C-8 sterol isomerase ERG2 (ERG2) in Saccharomyces cerevisiae [P32352]

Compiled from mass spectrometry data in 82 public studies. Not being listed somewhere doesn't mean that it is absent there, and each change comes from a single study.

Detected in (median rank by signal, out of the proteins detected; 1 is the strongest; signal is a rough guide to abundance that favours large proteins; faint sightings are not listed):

- cultured cells  no. 800 of 3200 (68 studies, middle half 580 to 1100)
- meiotic cells  no. 1200 of 2600 (1 study)
- colonies  no. 1300 of 2500 (1 study)

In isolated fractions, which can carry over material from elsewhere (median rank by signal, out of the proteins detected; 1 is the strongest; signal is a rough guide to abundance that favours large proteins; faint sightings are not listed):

- cultured cells, 6,000 g pellet  no. 93 of 4000 (1 study)
- cultured cells, 3,000 g pellet  no. 160 of 3900 (1 study)
- cultured cells, 1,000 g pellet  no. 160 of 3900 (1 study)
- cultured cells, 12,000 g pellet  no. 180 of 3600 (1 study)
- cultured cells, vacuolar membrane  no. 240 of 2600 (1 study)
- cultured cells, mitochondria  no. 320 of 2900 (4 studies, 150 to 550)
- cultured cells, insoluble fraction  no. 460 of 3000 (2 studies, 240 to 680)
- cultured cells, 24,000 g pellet  no. 520 of 3400 (1 study)
- cultured cells, ER membranes, Rtn1 immunoisolation  no. 380 of 1600 (1 study)
- cultured cells, nucleus  no. 570 of 3400 (2 studies, 150 to 990)
- cultured cells, vacuoles  no. 450 of 2000 (1 study)

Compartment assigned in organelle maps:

- endoplasmic reticulum  yeast cells

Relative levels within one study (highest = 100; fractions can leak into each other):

- fractions of cultured cells: ER membranes, Rtn1 immunoisolation 100, carbonate-washed membranes 19, crude membranes 8, whole 5
- fractions of cultured cells: 6,000 g pellet 100, 3,000 g pellet 82, 1,000 g pellet 71, 12,000 g pellet 39, down to 24,000 g pellet 9

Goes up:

- 12 °C vs 30 °C [Saccharomyces cerevisiae bioethanol strain Ethanol Red grown in anaerobic glucose-limited chemostats]: 11× (n=3)

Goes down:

- nitrogen limitation (C/N 30) vs carbon limitation [Saccharomyces cerevisiae chemostat cultures at dilution rate 0.2 per hour]: 1.8× (n=2)
- nitrogen limitation (C/N 50) vs carbon limitation [Saccharomyces cerevisiae chemostat cultures at dilution rate 0.2 per hour]: 2.1× (n=2)
- nitrogen limitation (C/N 115) vs carbon limitation [Saccharomyces cerevisiae chemostat cultures at dilution rate 0.2 per hour]: 1.9× (n=2)
- 37 °C for 60 min vs 25 °C, Hsf1-depleted Msn2/4-deleted cells [Saccharomyces cerevisiae cells]: 1.6× (n=3)
- desiccated and rehydrated soluble fraction vs total lysate [clarified lysate of Saccharomyces cerevisiae BY4742 cells from log-phase culture]: 12× (n=3)

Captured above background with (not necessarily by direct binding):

- ALFA-tagged Lcb1 pull-down vs untagged control pull-down [anti-ALFA pull-downs from Saccharomyces cerevisiae cells]: 8.5× (n=3)
- ALFA-tagged Lcb1 lacking transmembrane helix 1 pull-down vs untagged control pull-down [anti-ALFA pull-downs from Saccharomyces cerevisiae cells]: 9× (n=3)

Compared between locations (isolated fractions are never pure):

- Elo3-isolated ER membranes vs whole cell lysate [Saccharomyces cerevisiae cells expressing Elo3 bait grown in SCD complete medium]: 13× higher (n=3)
- Rtn1-isolated ER membranes vs whole cell lysate [Saccharomyces cerevisiae cells expressing Rtn1 bait grown in SCD complete medium]: 9.8× higher (n=3)